== PLCL1 (Phosphoinositide phospholipase C) in Bos taurus ==

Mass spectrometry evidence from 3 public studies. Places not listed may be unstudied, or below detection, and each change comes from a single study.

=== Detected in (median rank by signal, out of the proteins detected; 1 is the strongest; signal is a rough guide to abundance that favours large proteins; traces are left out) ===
• skeletal muscle: no. 75 of 940 (1 study)
• kidney: no. 2300 of 5200 (1 study)
• arcuate nucleus: no. 2200 of 4300 (1 study)